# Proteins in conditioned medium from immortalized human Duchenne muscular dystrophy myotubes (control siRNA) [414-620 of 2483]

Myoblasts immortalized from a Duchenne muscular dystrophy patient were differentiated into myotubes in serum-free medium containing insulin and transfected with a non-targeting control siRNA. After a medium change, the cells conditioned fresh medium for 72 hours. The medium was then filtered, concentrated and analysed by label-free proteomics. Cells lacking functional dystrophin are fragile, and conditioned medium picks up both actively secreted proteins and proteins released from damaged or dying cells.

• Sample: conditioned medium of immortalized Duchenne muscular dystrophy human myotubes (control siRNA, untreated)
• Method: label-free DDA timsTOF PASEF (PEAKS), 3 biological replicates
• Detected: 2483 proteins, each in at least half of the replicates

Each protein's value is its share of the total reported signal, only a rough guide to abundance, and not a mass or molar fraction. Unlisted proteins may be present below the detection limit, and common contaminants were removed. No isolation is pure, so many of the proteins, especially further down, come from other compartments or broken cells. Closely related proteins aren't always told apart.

414. MANBA (Beta-mannosidase)	330 ppm, annotated in: lysosome
415. NIBAN2 (Protein Niban 2)	330 ppm, annotated in: cytoplasm and cytosol
416. LAMP2 (Lysosome-associated membrane glycoprotein 2)	320 ppm, annotated in: lysosome and endosome membrane
417. SYNCRIP (Heterogeneous nuclear ribonucleoprotein Q)	320 ppm, annotated in: cytoplasm and microsome
418. AKR1C3 (Aldo-keto reductase family 1 member C3)	320 ppm, annotated in: cytoplasm
419. CLU (Clusterin)	320 ppm, annotated in: secreted and cytoplasm
420. NME2 (Nucleoside diphosphate kinase B)	320 ppm, annotated in: cytoplasm and cell projection
421. TPM3 (Tropomyosin alpha-3 chain)	320 ppm, annotated in: cytoplasm and cytoskeleton
422. FUCA2 (Plasma alpha-L-fucosidase)	320 ppm, annotated in: secreted
423. HLA-B (HLA class I histocompatibility antigen, B alpha chain)	320 ppm, annotated in: cell membrane and endoplasmic reticulum
424. COPB2 (Coatomer subunit beta')	320 ppm, annotated in: cytoplasm and cytosol
425. AKR1A1 (Aldo-keto reductase family 1 member A1)	320 ppm, annotated in: cytoplasm and cytosol
426. ATRN (Attractin)	310 ppm, annotated in: cell membrane and secreted
427. MYL12B (Myosin regulatory light chain 12B)	310 ppm
428. PSMC3 (26S proteasome regulatory subunit 6A)	310 ppm, annotated in: cytoplasm and nucleus
429. SOD3 (Extracellular superoxide dismutase [Cu-Zn])	310 ppm, annotated in: secreted and extracellular space
430. IDH1 (Isocitrate dehydrogenase [NADP] cytoplasmic)	310 ppm, annotated in: cytoplasm and cytosol
431. PSMB6 (Proteasome subunit beta type-6)	310 ppm, annotated in: cytoplasm and nucleus
432. NUTF2 (Nuclear transport factor 2)	310 ppm, annotated in: cytoplasm and cytosol
433. CAPN2 (Calpain-2 catalytic subunit)	310 ppm, annotated in: cytoplasm and cell membrane
434. AMIGO2 (Amphoterin-induced protein 2)	310 ppm, annotated in: cell membrane and nucleus
435. MAPRE1 (Microtubule-associated protein RP/EB family member 1)	310 ppm, annotated in: cytoplasm and cytoskeleton
436. AHNAK2 (Protein AHNAK2)	310 ppm, annotated in: nucleus
437. APEH (Acylamino-acid-releasing enzyme)	310 ppm, annotated in: cytoplasm
438. SCRN1 (Secernin-1)	310 ppm, annotated in: cytoplasm
439. CUTA (Protein CutA)	310 ppm
440. ERP29 (Endoplasmic reticulum resident protein 29)	310 ppm, annotated in: endoplasmic reticulum and melanosome
441. HYOU1 (Hypoxia up-regulated protein 1)	310 ppm, annotated in: endoplasmic reticulum
442. ELOC (Elongin-C)	310 ppm, annotated in: nucleus
443. HINT1 (Adenosine 5'-monophosphoramidase HINT1)	310 ppm, annotated in: cytoplasm and nucleus
444. SRPX2 (Sushi repeat-containing protein SRPX2)	310 ppm, annotated in: secreted and cytoplasm
445. GSS (Glutathione synthetase)	300 ppm
446. APEX1 (DNA repair nuclease/redox regulator APEX1)	300 ppm, annotated in: nucleus and nucleolus
447. IGFBPL1 (Insulin-like growth factor-binding protein-like 1)	300 ppm, annotated in: secreted
448. HSPH1 (Heat shock protein 105 kDa)	300 ppm, annotated in: cytoplasm
449. MYDGF (Myeloid-derived growth factor)	300 ppm, annotated in: secreted and endoplasmic reticulum
450. TXNDC5 (Thioredoxin domain-containing protein 5)	300 ppm, annotated in: endoplasmic reticulum
451. ISLR (Immunoglobulin superfamily containing leucine-rich repeat protein)	300 ppm, annotated in: secreted
452. GARS1 (Glycine--tRNA ligase)	300 ppm, annotated in: cytoplasm and cell projection
453. GSTO1 (Glutathione S-transferase omega-1)	290 ppm, annotated in: cytoplasm and cytosol
454. TIAL1 (Nucleolysin TIAR)	290 ppm, annotated in: nucleus and cytoplasm
455. ADH5 (Alcohol dehydrogenase class-3)	290 ppm, annotated in: cytoplasm
456. FTH1 (Ferritin heavy chain)	290 ppm, annotated in: cytoplasm and lysosome
457. DCTN1 (Dynactin subunit 1)	290 ppm, annotated in: cytoplasm and cytoskeleton
458. PSMB7 (Proteasome subunit beta type-7)	280 ppm, annotated in: cytoplasm and nucleus
459. CMPK1 (UMP-CMP kinase)	280 ppm, annotated in: nucleus and cytoplasm
460. CCT4 (T-complex protein 1 subunit delta)	280 ppm, annotated in: cytoplasm and melanosome
461. NCL (Nucleolin)	280 ppm, annotated in: nucleus and nucleolus
462. ADAMTSL1 (ADAMTS-like protein 1)	280 ppm, annotated in: secreted and extracellular space
463. CYRIB (CYFIP-related Rac1 interactor B)	280 ppm, annotated in: membrane and mitochondrion
464. NSFL1C (NSFL1 cofactor p47)	280 ppm, annotated in: nucleus and Golgi
465. EIF3B (Eukaryotic translation initiation factor 3 subunit B)	280 ppm, annotated in: cytoplasm and stress granule
466. CPPED1 (Serine/threonine-protein phosphatase CPPED1)	280 ppm, annotated in: cytoplasm
467. HNRNPDL (Heterogeneous nuclear ribonucleoprotein D-like)	280 ppm, annotated in: nucleus and cytoplasm
468. ARSA (Arylsulfatase A)	280 ppm, annotated in: endoplasmic reticulum and lysosome
469. PDLIM4 (PDZ and LIM domain protein 4)	270 ppm, annotated in: cytoplasm and cytoskeleton
470. KARS1 (Lysine--tRNA ligase)	270 ppm, annotated in: cytoplasm and cytosol
471. ZYX (Zyxin)	270 ppm, annotated in: cytoplasm and cytoskeleton
472. ACAT2 (Acetyl-CoA acetyltransferase, cytosolic)	270 ppm, annotated in: cytoplasm and cytosol
473. PPP1R7 (Protein phosphatase 1 regulatory subunit 7)	270 ppm, annotated in: nucleus
474. CEMIP (Cell migration-inducing and hyaluronan-binding protein)	270 ppm, annotated in: nucleus and cytoplasm
475. DDAH2 (Putative hydrolase DDAH2)	270 ppm, annotated in: cytoplasm and mitochondrion
476. SEPTIN7 (Septin-7)	270 ppm, annotated in: cytoplasm and chromosome
477. LRRC17 (Leucine-rich repeat-containing protein 17)	270 ppm, annotated in: secreted and extracellular space
478. PXDN (Peroxidasin homolog)	270 ppm, annotated in: secreted and extracellular space
479. CTNNA1 (Catenin alpha-1)	270 ppm, annotated in: cytoplasm and cytoskeleton
480. HNRNPL (Heterogeneous nuclear ribonucleoprotein L)	270 ppm, annotated in: nucleus and nucleoplasm
481. ATP6V1A (V-type proton ATPase catalytic subunit A)	270 ppm, annotated in: cytoplasm and cytosol
482. CAPRIN1 (Caprin-1)	270 ppm, annotated in: cytoplasm and cytoplasmic ribonucleoprotein granule
483. PDCD6IP (Programmed cell death 6-interacting protein)	270 ppm, annotated in: cytoplasm and cytosol
484. ADAM9 (Disintegrin and metalloproteinase domain-containing protein 9)	270 ppm, annotated in: cell membrane and secreted
485. LGALS3 (Galectin-3)	270 ppm, annotated in: cytoplasm and nucleus
486. CLTB (Clathrin light chain B)	270 ppm, annotated in: cytoplasmic vesicle membrane and membrane
487. ARPC3 (Actin-related protein 2/3 complex subunit 3)	270 ppm, annotated in: cytoplasm and cytoskeleton
488. FST (Follistatin)	270 ppm, annotated in: secreted and nucleus
489. OLFML2B (Olfactomedin-like protein 2B)	270 ppm, annotated in: secreted
490. CAST (Calpastatin)	260 ppm
491. NQO1 (NAD(P)H dehydrogenase [quinone] 1)	260 ppm, annotated in: cytoplasm and cytosol
492. HEBP2 (Heme-binding protein 2)	260 ppm, annotated in: cytoplasm and mitochondrion
493. CTSH (Pro-cathepsin H)	260 ppm, annotated in: lysosome
494. CAVIN1 (Caveolae-associated protein 1)	260 ppm, annotated in: membrane and caveola
495. EFEMP2 (EGF-containing fibulin-like extracellular matrix protein 2)	260 ppm, annotated in: secreted and extracellular space
496. SSB (Lupus La protein)	260 ppm, annotated in: nucleus
497. ARPC4 (Actin-related protein 2/3 complex subunit 4)	260 ppm, annotated in: cytoplasm and cytoskeleton
498. GNS (N-acetylglucosamine-6-sulfatase)	260 ppm, annotated in: lysosome
499. CDC37 (Hsp90 co-chaperone Cdc37)	260 ppm, annotated in: cytoplasm
500. NSF (Vesicle-fusing ATPase)	250 ppm, annotated in: cytoplasm
501. PTX3 (Pentraxin-related protein PTX3)	250 ppm, annotated in: secreted
502. MMP14 (Matrix metalloproteinase-14)	250 ppm, annotated in: cell membrane and melanosome
503. SEC23A (Protein transport protein Sec23A)	250 ppm, annotated in: cytoplasmic vesicle and copii-coated vesicle membrane
504. CAVIN2 (Caveolae-associated protein 2)	250 ppm, annotated in: cytoplasm and cytosol
505. RPS3 (Small ribosomal subunit protein uS3)	250 ppm, annotated in: cytoplasm and nucleus
506. SEC13 (Protein SEC13 homolog)	250 ppm, annotated in: cytoplasmic vesicle and copii-coated vesicle membrane
507. CDKN2A (Cyclin-dependent kinase inhibitor 2A)	250 ppm, annotated in: cytoplasm and nucleus
508. PSAT1 (Phosphoserine aminotransferase)	250 ppm
509. NAGLU (Alpha-N-acetylglucosaminidase)	250 ppm, annotated in: lysosome
510. TXNL1 (Thioredoxin-like protein 1)	250 ppm, annotated in: cytoplasm and nucleus
511. CAPZA2 (F-actin-capping protein subunit alpha-2)	250 ppm
512. FHL2 (Four and a half LIM domains protein 2)	250 ppm, annotated in: cytoplasm and nucleus
513. HNRNPA3 (Heterogeneous nuclear ribonucleoprotein A3)	250 ppm, annotated in: nucleus
514. DYNC1I2 (Cytoplasmic dynein 1 intermediate chain 2)	250 ppm, annotated in: cytoplasm and cytoskeleton
515. SFPQ (Splicing factor, proline- and glutamine-rich)	250 ppm, annotated in: nucleus and cytoplasm
516. DDTL (D-dopachrome decarboxylase-like protein)	250 ppm, annotated in: cytoplasm
517. NPM1 (Nucleophosmin)	240 ppm, annotated in: nucleus and nucleolus
518. CIRBP (Cold-inducible RNA-binding protein)	240 ppm, annotated in: nucleus and nucleoplasm
519. IARS1 (Isoleucine--tRNA ligase, cytoplasmic)	240 ppm, annotated in: cytoplasm and cytosol
520. RBM3 (RNA-binding protein 3)	240 ppm, annotated in: nucleus and cytoplasm
521. SGTA (Small glutamine-rich tetratricopeptide repeat-containing protein alpha)	240 ppm, annotated in: cytoplasm and nucleus
522. PSMA2 (Proteasome subunit alpha type-2)	240 ppm, annotated in: cytoplasm and nucleus
523. RPS21 (Small ribosomal subunit protein eS21)	240 ppm, annotated in: cytoplasm and cytosol
524. SERPINE2 (Glia-derived nexin)	240 ppm, annotated in: secreted and extracellular space
525. ANPEP (Aminopeptidase N)	240 ppm, annotated in: cell membrane
526. UCHL3 (Ubiquitin carboxyl-terminal hydrolase isozyme L3)	240 ppm, annotated in: cytoplasm
527. L1CAM (Neural cell adhesion molecule L1)	230 ppm, annotated in: cell membrane and cell projection
528. IFIT3 (Interferon-induced protein with tetratricopeptide repeats 3)	230 ppm, annotated in: cytoplasm and mitochondrion
529. TUBB4B (Tubulin beta-4B chain)	230 ppm, annotated in: cytoplasm and cytoskeleton
530. PSMD6 (26S proteasome non-ATPase regulatory subunit 6)	230 ppm
531. CSRP1 (Cysteine and glycine-rich protein 1)	230 ppm, annotated in: nucleus
532. CARS1 (Cysteine--tRNA ligase, cytoplasmic)	230 ppm, annotated in: cytoplasm
533. HSPD1 (60 kDa heat shock protein, mitochondrial)	230 ppm, annotated in: mitochondrion
534. OGT (UDP-N-acetylglucosamine--peptide N-acetylglucosaminyltransferase 110 kDa subunit)	230 ppm, annotated in: nucleus and cytoplasm
535. TPP2 (Tripeptidyl-peptidase 2)	230 ppm, annotated in: cytoplasm and nucleus
536. AP2A1 (AP-2 complex subunit alpha-1)	230 ppm, annotated in: cell membrane and membrane
537. NUCB2 (Nucleobindin-2)	230 ppm, annotated in: Golgi and membrane
538. FSTL3 (Follistatin-related protein 3)	230 ppm, annotated in: secreted and nucleus
539. UBE2NL (Putative ubiquitin-conjugating enzyme E2 N-like)	230 ppm
540. PTGR1 (Prostaglandin reductase 1)	230 ppm, annotated in: cytoplasm
541. XPNPEP1 (Xaa-Pro aminopeptidase 1)	230 ppm, annotated in: cytoplasm and cytosol
542. DDX39B (Spliceosome RNA helicase DDX39B)	230 ppm, annotated in: nucleus and cytoplasm
543. ATIC (Bifunctional purine biosynthesis protein ATIC)	220 ppm, annotated in: cytoplasm and cytosol
544. NID2 (Nidogen-2)	220 ppm, annotated in: secreted and extracellular space
545. NONO (Non-POU domain-containing octamer-binding protein)	220 ppm, annotated in: nucleus and nucleolus
546. EMILIN1 (EMILIN-1)	220 ppm, annotated in: secreted and extracellular space
547. ME1 (NADP-dependent malic enzyme)	220 ppm, annotated in: cytoplasm
548. RNPEP (Aminopeptidase B)	220 ppm, annotated in: secreted
549. COPB1 (Coatomer subunit beta)	220 ppm, annotated in: cytoplasm and Golgi
550. GOT2 (Aspartate aminotransferase, mitochondrial)	210 ppm, annotated in: mitochondrion and cell membrane
551. FUBP1 (Far upstream element-binding protein 1)	210 ppm, annotated in: nucleus
552. PREP (Prolyl endopeptidase)	210 ppm, annotated in: cytoplasm
553. NEDD8 (Ubiquitin-like protein NEDD8)	210 ppm, annotated in: nucleus
554. RGMB (Repulsive guidance molecule B)	210 ppm, annotated in: cell membrane and membrane raft
555. G3BP1 (Ras GTPase-activating protein-binding protein 1)	200 ppm, annotated in: cytoplasm and cytosol
556. PRDX5 (Peroxiredoxin-5, mitochondrial)	200 ppm, annotated in: mitochondrion and cytoplasm
557. HNRNPM (Heterogeneous nuclear ribonucleoprotein M)	200 ppm, annotated in: nucleus and nucleolus
558. CPQ (Carboxypeptidase Q)	200 ppm, annotated in: endoplasmic reticulum and Golgi
559. CPE (Carboxypeptidase E)	200 ppm, annotated in: cytoplasmic vesicle and secretory vesicle
560. EIF3G (Eukaryotic translation initiation factor 3 subunit G)	200 ppm, annotated in: cytoplasm and nucleus
561. PCMT1 (Protein-L-isoaspartate(D-aspartate) O-methyltransferase)	200 ppm, annotated in: cytoplasm and cytosol
562. PSMD3 (26S proteasome non-ATPase regulatory subunit 3)	200 ppm
563. RPLP0P6 (Putative ribosomal protein uL10-like)	200 ppm
564. AP2B1 (AP-2 complex subunit beta)	200 ppm, annotated in: cell membrane and membrane
565. PLA2G15 (Lysosomal phospholipase A and acyltransferase)	200 ppm, annotated in: lysosome and secreted
566. DPP4 (Dipeptidyl peptidase 4)	200 ppm, annotated in: secreted and cell membrane
567. COL2A1 (Collagen alpha-1(II) chain)	200 ppm, annotated in: secreted and extracellular space
568. GGCT (Gamma-glutamylcyclotransferase)	200 ppm
569. AK2 (Adenylate kinase 2, mitochondrial)	200 ppm, annotated in: mitochondrion
570. CD63 (CD63 antigen)	200 ppm, annotated in: cell membrane and lysosome
571. SH3BGRL (Adapter SH3BGRL)	200 ppm, annotated in: cytoplasm and cytosol
572. EEA1 (Early endosome antigen 1)	200 ppm, annotated in: cytoplasm and early endosome membrane
573. GRB2 (Growth factor receptor-bound protein 2)	200 ppm, annotated in: nucleus and cytoplasm
574. EHD2 (EH domain-containing protein 2)	200 ppm, annotated in: cell membrane and membrane
575. COL4A2 (Collagen alpha-2(IV) chain)	200 ppm, annotated in: secreted and extracellular space
576. YWHAH (14-3-3 protein eta)	200 ppm
577. PGM1 (Phosphoglucomutase-1)	200 ppm, annotated in: cytoplasm
578. FKBP4 (Peptidyl-prolyl cis-trans isomerase FKBP4)	200 ppm, annotated in: cytoplasm and cytosol
579. PPME1 (Protein phosphatase methylesterase 1)	200 ppm
580. NARS1 (Asparagine--tRNA ligase, cytoplasmic)	200 ppm, annotated in: cytoplasm
581. NHERF1 (Na(+)/H(+) exchange regulatory cofactor NHE-RF1)	190 ppm, annotated in: cytoplasm and apical cell membrane
582. LIMA1 (LIM domain and actin-binding protein 1)	190 ppm, annotated in: cytoplasm and cell junction
583. CASP3 (Caspase-3)	190 ppm, annotated in: cytoplasm
584. ALDH9A1 (4-trimethylaminobutyraldehyde dehydrogenase)	190 ppm, annotated in: cytoplasm and cytosol
585. EIF2S3 (Eukaryotic translation initiation factor 2 subunit 3)	190 ppm, annotated in: cytoplasm and cytosol
586. UNC45B (Protein unc-45 homolog B)	190 ppm, annotated in: cytoplasm and myofibril
587. VAPA (Vesicle-associated membrane protein-associated protein A)	190 ppm, annotated in: endoplasmic reticulum and cell membrane
588. NAP1L1 (Nucleosome assembly protein 1-like 1)	190 ppm, annotated in: nucleus and melanosome
589. EPDR1 (Mammalian ependymin-related protein 1)	190 ppm, annotated in: lysosome and secreted
590. CLSTN2 (Calsyntenin-2)	190 ppm, annotated in: postsynaptic cell membrane and endoplasmic reticulum
591. PDLIM7 (PDZ and LIM domain protein 7)	190 ppm, annotated in: cytoplasm and cytoskeleton
592. EIF6 (Eukaryotic translation initiation factor 6)	190 ppm, annotated in: cytoplasm and nucleus
593. ARCN1 (Coatomer subunit delta)	190 ppm, annotated in: cytoplasm and Golgi
594. FMOD (Fibromodulin)	180 ppm, annotated in: secreted and extracellular space
595. PABPC3 (Polyadenylate-binding protein 3)	180 ppm, annotated in: cytoplasm
596. DARS1 (Aspartate--tRNA ligase, cytoplasmic)	180 ppm, annotated in: cytoplasm and cytosol
597. ADAMTS12 (A disintegrin and metalloproteinase with thrombospondin motifs 12)	180 ppm, annotated in: secreted and extracellular space
598. COPA (Coatomer subunit alpha)	180 ppm, annotated in: cytoplasm and Golgi
599. COPE (Coatomer subunit epsilon)	180 ppm, annotated in: cytoplasm and Golgi
600. PSMD12 (26S proteasome non-ATPase regulatory subunit 12)	180 ppm
601. CSRP2 (Cysteine and glycine-rich protein 2)	180 ppm, annotated in: nucleus
602. RANBP1 (Ran-specific GTPase-activating protein)	180 ppm
603. LPP (Lipoma-preferred partner)	180 ppm, annotated in: nucleus and cytoplasm
604. PRDX4 (Peroxiredoxin-4)	180 ppm, annotated in: cytoplasm and endoplasmic reticulum
605. PSMC2 (26S proteasome regulatory subunit 7)	180 ppm, annotated in: cytoplasm
606. PYGB (Glycogen phosphorylase, brain form)	180 ppm
607. CCDC80 (Coiled-coil domain-containing protein 80)	180 ppm, annotated in: secreted and extracellular space
608. H1-5 (Histone H1.5)	180 ppm, annotated in: nucleus and chromosome
609. RAB7A (Ras-related protein Rab-7a)	180 ppm, annotated in: cytoplasmic vesicle and phagosome membrane
610. PGA3 (Pepsin A-3)	180 ppm, annotated in: secreted
611. LMAN2 (Vesicular integral-membrane protein VIP36)	180 ppm, annotated in: endoplasmic reticulum and Golgi
612. PSMC1 (26S proteasome regulatory subunit 4)	170 ppm, annotated in: cytoplasm and nucleus
613. CACYBP (Calcyclin-binding protein)	170 ppm, annotated in: nucleus and cytoplasm
614. VPS26A (Vacuolar protein sorting-associated protein 26A)	170 ppm, annotated in: cytoplasm and endosome membrane
615. ANGPTL7 (Angiopoietin-related protein 7)	170 ppm, annotated in: secreted
616. HSPA9 (Stress-70 protein, mitochondrial)	170 ppm, annotated in: mitochondrion and nucleus
617. EIF3I (Eukaryotic translation initiation factor 3 subunit I)	170 ppm, annotated in: cytoplasm
618. P4HA2 (Prolyl 4-hydroxylase subunit alpha-2)	170 ppm, annotated in: endoplasmic reticulum
619. CAPN1 (Calpain-1 catalytic subunit)	170 ppm, annotated in: cytoplasm and cell membrane
620. PPA1 (Inorganic pyrophosphatase)	170 ppm, annotated in: cytoplasm